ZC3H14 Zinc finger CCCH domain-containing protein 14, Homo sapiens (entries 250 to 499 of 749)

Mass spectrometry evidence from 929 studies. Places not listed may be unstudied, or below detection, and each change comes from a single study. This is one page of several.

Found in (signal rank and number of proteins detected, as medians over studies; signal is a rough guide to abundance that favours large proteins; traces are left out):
- MelJuSo cells  rank 1900 of 5000 (2 studies, 1400 to 2400)
- EGI-1 cells  rank 2000 of 5800 (1 study)
- THP-1 cells (Homo sapiens with Semliki Forest virus)  rank 1900 of 4900 (1 study)
- OV81.2 cells  rank 2300 of 7200 (1 study)
- HPNE cells  rank 1900 of 4900 (1 study)
- A1847 cells  rank 1800 of 4400 (1 study)
- SK-MEL-2 cells  rank 2200 of 6600 (1 study)
- UT-7 cells  rank 2100 of 5900 (1 study)
- BE(2)-C cells  rank 2000 of 5400 (2 studies, 1900 to 2100)
- KG-1 cells  rank 2100 of 6000 (1 study)
- DLD-1 cells  rank 1700 of 3800 (9 studies, middle half 1300 to 2100)
- AC16 cells  rank 2200 of 6500 (2 studies, 1900 to 2500)
- OCI-AML2 cells  rank 2100 of 6100 (1 study)
- HUVEC-CS cells  rank 2100 of 5900 (1 study)
- HPAF-II cells  rank 1700 of 3800 (2 studies, 1600 to 1800)
- SK-N-SH cells (Homo sapiens with West Nile virus)  rank 1600 of 3200 (1 study)
- RS4;11 cells  rank 2100 of 5800 (1 study)
- ACH-3P cells  rank 1400 of 2600 (1 study)
- medulloblastoma  rank 2400 of 7700 (2 studies, 2100 to 2700)
- SEM cells  rank 2500 of 8100 (1 study)
- MDA-MB-468 cells  rank 2100 of 5600 (5 studies, 1600 to 2200)
- QBI-293 cells  rank 2300 of 7000 (1 study)
- A375 cells  rank 2200 of 6000 (12 studies, middle half 1600 to 2400)
- imBMEP-A cells  rank 1700 of 3500 (1 study)
- H441 cells  rank 2400 of 7600 (3 studies, 1900 to 3000)
- SK-N-SH cells (Homo sapiens with Japanese encephalitis virus)  rank 1600 of 3200 (1 study)
- HFF-1 cells  rank 2400 of 7200 (2 studies, 2000 to 2800)
- bone marrow plasma cells  rank 2000 of 4900 (2 studies, 1700 to 2300)
- iPS cells  rank 1700 of 3800 (4 studies, 1600 to 2000)
- A549 cells (Homo sapiens with Influenza A virus)  rank 2400 of 7100 (4 studies, 2000 to 3600)
- astrocytes (Homo sapiens with Human immunodeficiency virus 1 with Severe acute respiratory syndrome coronavirus 2)  rank 2100 of 5600 (1 study)
- SiHa cells (Homo sapiens with Human papillomavirus type 16)  rank 1800 of 3900 (1 study)
- germinal vesicle oocytes  rank 2200 of 6000 (1 study)
- memory T cells  rank 2100 of 5500 (1 study)
- OCI-AML5 cells  rank 2200 of 5900 (1 study)
- HEL92.1.7 cells  rank 2200 of 5800 (1 study)
- LS174T cells  rank 2000 of 4700 (2 studies, 1500 to 2400)
- colon cancer cells  rank 2200 of 6100 (1 study)
- LP-1 cells  rank 2600 of 8100 (1 study)
- SK-HEP-1 cells  rank 1700 of 3600 (1 study)
- NT2-D1 cells  rank 2000 of 5000 (1 study)
- AsPC-1 cells  rank 1800 of 4000 (3 studies, 1600 to 2700)
- cortical plate  rank 1500 of 2600 (1 study)
- T47D cells  rank 2100 of 5200 (6 studies, 1300 to 2700)
- Flp-In 293 cells  rank 2500 of 7700 (1 study)
- A2780 cells  rank 2300 of 6100 (4 studies, 1100 to 2700)
- Calu-3 cells (Homo sapiens with Severe acute respiratory syndrome coronavirus 2)  rank 2500 of 7400 (4 studies, 1600 to 2800)
- Ewing sarcoma xenograft tumors (Homo sapiens with Mus musculus)  rank 2200 of 5600 (1 study)
- HFFF2 cells  rank 2400 of 6700 (1 study)
- SF188 cells  rank 1500 of 2800 (1 study)
- Capan-2 cells  rank 1800 of 3700 (2 studies, 1600 to 2000)
- NCI-H660 cells  rank 2900 of 9500 (1 study)
- LM3 cells  rank 2100 of 5300 (1 study)
- 2-cell embryo  rank 2300 of 6100 (1 study)
- RPTEC/TERT1 cells  rank 1700 of 3300 (2 studies)
- A549-ACE2 cells (Homo sapiens with Severe acute respiratory syndrome-related coronavirus)  rank 2200 of 5700 (1 study)
- WaGa cells (Homo sapiens with Merkel cell polyomavirus)  rank 1900 of 4200 (1 study)
- colon organoids  rank 2500 of 7500 (1 study)
- ALL-SIL cells  rank 1700 of 3300 (1 study)
- HT-29 cells  rank 2600 of 7500 (5 studies, 1500 to 4300)
- astrocytes (Homo sapiens with Severe acute respiratory syndrome coronavirus 2)  rank 2200 of 5600 (1 study)
- ML-2 cells  rank 2300 of 5800 (1 study)
- iPSC-derived neurons  rank 2400 of 6800 (6 studies, 1300 to 4800)
- H1688 cells  rank 1400 of 2200 (1 study)
- peripheral blood mononuclear cells  rank 2300 of 6100 (4 studies, 2000 to 3800)
- SET-2 cells  rank 2300 of 5900 (1 study)
- bronchial epithelial cells (Homo sapiens with Severe acute respiratory syndrome coronavirus 2)  rank 2200 of 5400 (1 study)
- K562 cells  rank 2300 of 6200 (18 studies, middle half 1900 to 2800)
- PL-21 cells  rank 2300 of 5700 (1 study)
- cerebral organoids  rank 2300 of 5700 (8 studies, middle half 2100 to 2700)
- HMy2.C1R cells  rank 2600 of 7700 (1 study)
- CD8+ T cells  rank 1400 of 2100 (1 study)
- NLF cells  rank 1800 of 3600 (1 study)
- mobilized peripheral blood CD34+ cells  rank 2700 of 8300 (1 study)
- SUM159PT cells  rank 2300 of 5600 (5 studies, 1300 to 3600)
- OE33 cells  rank 2000 of 4600 (2 studies, 1900 to 2200)
- EOL-1 cells  rank 2300 of 5900 (1 study)
- HK-2 cells  rank 2100 of 4600 (2 studies, 1900 to 2200)
- H1299 cells  rank 2600 of 7300 (3 studies, 2000 to 4900)
- proximal tubular epithelial cells  rank 2400 of 6400 (1 study)
- HSB-2 cells  rank 1800 of 3300 (1 study)
- patient-derived glioblastoma cells  rank 2000 of 4100 (1 study)
- LUHMES cells  rank 2100 of 4700 (2 studies, 1700 to 2500)
- WM239A cells  rank 2600 of 7200 (1 study)
- bronchial epithelial cells  rank 2300 of 5500 (1 study)
- brainstem organoids  rank 1700 of 3000 (1 study)
- MM.1S cells  rank 2500 of 6400 (4 studies, 1700 to 4200)
- bladder cancer cell lines  rank 2200 of 4900 (1 study)
- NCI-H292 cells  rank 2400 of 6000 (1 study)
- chronic lymphocytic leukemia cells  rank 1900 of 3800 (3 studies, 1600 to 2200)
- MO3.13 cells  rank 1500 of 2400 (2 studies, 1100 to 2000)
- SD-1 cells  rank 2300 of 5700 (1 study)
- NB4 cells  rank 2200 of 4900 (2 studies, 2100 to 2300)
- ME-1 cells  rank 2400 of 5800 (1 study)
- bronchial epithelial cells (Homo sapiens with Severe acute respiratory syndrome-related coronavirus)  rank 2300 of 5400 (1 study)
- liver sinusoidal endothelial cells  rank 2600 of 6800 (1 study)
- HepG2 cells  rank 2500 of 6300 (18 studies, middle half 1800 to 2700)
- MRC-5 cells  rank 2100 of 4700 (2 studies, 1900 to 2400)
- DAOY cells  rank 2400 of 5900 (2 studies, 1700 to 3200)
- breast  rank 2400 of 5900 (1 study)
- neuroblastoma cells  rank 1900 of 3800 (1 study)
- cortical organoids  rank 2200 of 4900 (4 studies, 1700 to 2500)
- Huh7 xenograft tumor (Homo sapiens with Mus musculus)  rank 2100 of 4400 (1 study)
- dermal microvascular endothelial cells  rank 2600 of 6700 (2 studies, 2300 to 2800)
- AMO-1 cells  rank 2000 of 3900 (2 studies, 1400 to 2600)
- Mono-Mac-6 cells  rank 2500 of 6000 (1 study)
- AML cells  rank 2400 of 5800 (4 studies, 1500 to 3300)
- diffuse intrinsic pontine glioma cells  rank 1600 of 2600 (1 study)
- skin tumor  rank 2600 of 6500 (1 study)
- kidney organoids  rank 2000 of 3800 (2 studies, 1700 to 2200)
- DU145 cells  rank 2500 of 6200 (2 studies, 2000 to 3000)
- iPSC-derived cardiomyocytes  rank 2500 of 6200 (3 studies, 1500 to 3600)
- exocrine pancreas parenchyma  rank 2500 of 5900 (1 study)
- pancreas  rank 2500 of 6200 (3 studies, 1100 to 2900)
- leukemic stem/progenitor cells  rank 2900 of 7800 (1 study)
- HFFF-TERT fibroblasts  rank 2700 of 6900 (2 studies, 1400 to 4000)
- naive T cells  rank 2400 of 5400 (1 study)
- OPM-2 cells  rank 2900 of 8100 (1 study)
- N/TERT keratinocytes  rank 2200 of 4700 (1 study)
- A549 cells (Homo sapiens with Influenza B virus)  rank 2400 of 5300 (1 study)
- IGROV1 cells  rank 2300 of 5200 (1 study)
- A549 cells (Homo sapiens with Severe acute respiratory syndrome coronavirus 2)  rank 2100 of 4100 (4 studies, 1800 to 2400)
- myoblasts (Homo sapiens with Zika virus)  rank 1900 of 3300 (1 study)
- MEG-01 cells  rank 2800 of 7300 (2 studies, 2100 to 3400)
- thymus  rank 1800 of 3100 (1 study)
- LX-2 cells  rank 2800 of 7300 (2 studies, 1900 to 3700)
- VL-17A cells  rank 2600 of 6100 (1 study)
- Panc 10.05 cells  rank 2400 of 5500 (1 study)
- ACHN cells  rank 1900 of 3400 (1 study)
- SK-MEL-239 cells  rank 2200 of 4700 (1 study)
- astrocytes  rank 2500 of 5600 (1 study)
- LGG275 astrocytoma cells  rank 2400 of 5300 (1 study)
- colorectal cancer organoids  rank 2600 of 6200 (3 studies, 1900 to 3100)
- RPMI-8226 cells  rank 2600 of 6200 (2 studies, 2300 to 2900)
- lymphoma cell lines  rank 3100 of 9100 (1 study)
- HPB-ALL cells  rank 1900 of 3200 (1 study)
- peripheral blood leukemia cells  rank 2500 of 5600 (3 studies, 2400 to 2900)
- aortic endothelial cells  rank 3100 of 8600 (1 study)
- SUP-T1 cells  rank 1800 of 3100 (1 study)
- MOLM-13 cells  rank 2500 of 5800 (3 studies, 1200 to 2600)
- RPE1 cells  rank 2400 of 5100 (2 studies, 2100 to 2700)
- pancreatic duct-like organoids  rank 2400 of 5200 (2 studies, 1800 to 2900)
- granulosa cells  rank 2400 of 5200 (2 studies, 2300 to 2500)
- THP-1 macrophages  rank 2500 of 5500 (6 studies, 1500 to 3700)
- MM6 cells  rank 2600 of 5900 (1 study)
- HEK293 Flp-In cells  rank 3100 of 8400 (1 study)
- pancreatic tumor  rank 3100 of 8200 (2 studies, 2700 to 3400)
- myoblasts  rank 2000 of 3400 (1 study)
- LPS141 cells  rank 2700 of 6600 (1 study)
- enteroids  rank 2700 of 6300 (1 study)
- KARPAS-45 cells  rank 2000 of 3400 (1 study)
- differentiated neural progenitor cells  rank 2600 of 5900 (1 study)
- JHOC-5 cells  rank 2800 of 6900 (2 studies, 2700 to 2900)
- iPSC-derived cortical neurons  rank 2500 of 5500 (2 studies, 2400 to 2600)
- H1944 cells  rank 1800 of 2700 (1 study)
- HD-MB03 cells  rank 2200 of 4300 (2 studies, 2200 to 2300)
- pluripotent stem cells  rank 2600 of 5600 (1 study)
- LOUCY cells  rank 2100 of 3600 (1 study)
- HUVEC  rank 2800 of 6500 (5 studies, 2100 to 3800)
- MKL-1 cells (Homo sapiens with Merkel cell polyomavirus)  rank 2100 of 3900 (1 study)
- TEX cells  rank 2800 of 6800 (1 study)
- CHME3 cells  rank 2100 of 3800 (1 study)
- pleura  rank 2600 of 5500 (1 study)
- CD8+ CAR-T cells  rank 2700 of 6400 (1 study)
- Ramos cells  rank 2300 of 4500 (3 studies, 1700 to 2800)
- brain endothelial cells  rank 3200 of 8500 (1 study)
- U251 cells  rank 2500 of 5400 (3 studies, 1900 to 3100)
- CaOV3 cells  rank 2500 of 5000 (1 study)
- brain microvascular endothelial cells  rank 2400 of 4900 (5 studies, 1900 to 2600)
- MOLT-16 cells  rank 2000 of 3400 (1 study)
- peripheral blood AML blasts  rank 2600 of 5500 (1 study)
- LN-229 cells  rank 1900 of 2900 (1 study)
- spleen  rank 2000 of 3200 (1 study)
- Panc-1 cells  rank 2800 of 6600 (5 studies, 1700 to 3900)
- left ventricle  rank 2700 of 6100 (2 studies, 2000 to 3500)
- prostate cancer organoids  rank 3000 of 7100 (1 study)
- kidney endothelial cells  rank 3300 of 8500 (1 study)
- induced regulatory T cells  rank 2100 of 3500 (1 study)
- CD4+ CAR-T cells  rank 2500 of 5100 (1 study)
- MV4-11 cells  rank 2900 of 6700 (5 studies, 2200 to 3700)
- P12-ICHIKAWA cells  rank 2100 of 3300 (1 study)
- frontal lobe  rank 1900 of 3000 (1 study)
- cardiac organoids  rank 2600 of 5200 (2 studies, 1600 to 3600)
- glioblastoma stem cells  rank 2100 of 3400 (1 study)
- Hs 766T cells  rank 1900 of 2700 (1 study)
- mesangial cells  rank 3000 of 6800 (1 study)
- MCF7-TR cells  rank 2000 of 3100 (1 study)
- Caki-2 cells  rank 2100 of 3300 (1 study)
- activated CD4+ T cells  rank 2100 of 3400 (1 study)
- lung  rank 3600 of 9800 (2 studies, 3400 to 3800)
- ovarian tumor  rank 3100 of 7300 (3 studies, 1800 to 3500)
- esophagus  rank 2800 of 5800 (3 studies, 2300 to 3600)
- CCRF-CEM cells  rank 2200 of 3600 (1 study)
- kidney tubulointerstitium  rank 3000 of 6800 (1 study)
- H4 cells  rank 2600 of 5100 (1 study)
- oral squamous cell carcinoma  rank 2500 of 4600 (1 study)
- endometrium  rank 2300 of 4000 (1 study)
- melanoma  rank 3100 of 7300 (3 studies, 2700 to 3900)
- iPSC-derived cardiomyocyte differentiation culture  rank 2400 of 4400 (1 study)
- dentate gyrus  rank 2600 of 4900 (1 study)
- synovial membrane  rank 3100 of 7000 (1 study)
- SW1463 cells  rank 3400 of 8600 (1 study)
- HEL cells  rank 2700 of 5500 (1 study)
- endothelial cells  rank 2400 of 4300 (1 study)
- T cells  rank 2500 of 4600 (4 studies, 2200 to 3000)
- PEER cells  rank 2200 of 3400 (1 study)
- nasal epithelium ALI culture (Homo sapiens with Severe acute respiratory syndrome coronavirus 2)  rank 2400 of 4300 (1 study)
- nasal epithelium ALI culture  rank 2400 of 4300 (1 study)
- cardiac endothelial cells  rank 3400 of 8400 (1 study)
- keratinocytes  rank 2400 of 4200 (4 studies, 1500 to 2800)
- MUTZ-3 cells  rank 2400 of 4200 (1 study)
- QH cells  rank 2200 of 3500 (1 study)
- lung endothelial cells  rank 3500 of 8500 (1 study)
- 143B cells  rank 2500 of 4500 (1 study)
- A673 cells  rank 2900 of 5900 (2 studies, 2000 to 3800)
- OMM2.5 cells  rank 2200 of 3400 (1 study)
- iPSC-derived astrocytes  rank 3100 of 6800 (4 studies, 2600 to 3900)
- ChiPS4 cells  rank 2400 of 3900 (1 study)
- choroid plexus organoids  rank 3000 of 6300 (1 study)
- iPSC-derived macrophages  rank 3200 of 7200 (2 studies, 3100 to 3300)
- SKM-1 cells  rank 2900 of 6000 (1 study)
- AGS cells  rank 2800 of 5300 (3 studies, 1800 to 3000)
- metastatic pancreatic ductal adenocarcinoma tumor  rank 3200 of 7000 (1 study)
- liver endothelial cells  rank 3500 of 8400 (1 study)
- SK-N-BE(2)-C cells  rank 2600 of 4700 (1 study)
- monocytes  rank 2400 of 3900 (1 study)
- pluripotent stem cell-derived neurons  rank 2500 of 4100 (1 study)
- brain  rank 3100 of 6300 (1 study)
- monocyte-derived macrophages  rank 2900 of 5700 (5 studies, 2100 to 3200)
- adrenal gland  rank 3200 of 6900 (2 studies, 2700 to 3700)
- kidney cortex  rank 3000 of 6200 (1 study)
- synovial fibroblasts  rank 2500 of 4100 (2 studies, 1200 to 3700)
- A375R cells  rank 2900 of 5600 (1 study)
- skin fibroblasts  rank 2500 of 4100 (3 studies, 1300 to 4200)
- aortic smooth muscle cells  rank 2800 of 5300 (1 study)
- regulatory T cells  rank 2200 of 3100 (1 study)
- iPSC-derived myoblasts  rank 2900 of 5700 (1 study)
- CD3+ T cells  rank 2200 of 3100 (1 study)
- KMS-34 cells  rank 2700 of 4700 (1 study)
- CD34+ bone marrow cells  rank 2500 of 4100 (1 study)
- lung tumor  rank 3200 of 6600 (3 studies, 2900 to 4400)
- epidermal keratinocytes  rank 2300 of 3400 (2 studies, 2000 to 2600)
- GAMG cells  rank 3300 of 7000 (2 studies, 2100 to 4500)
- ES-2 cells  rank 2700 of 4800 (1 study)
- trophoblast stem cells  rank 2900 of 5200 (2 studies, 2800 to 2900)
- Caki-1 cells  rank 2300 of 3400 (1 study)
- blood outgrowth endothelial cells  rank 3600 of 8300 (1 study)
- BxPC-3 cells  rank 2300 of 3400 (2 studies)
- ileum  rank 2400 of 3500 (1 study)
- umbilical vein endothelial cells  rank 3100 of 5900 (3 studies, 1300 to 4400)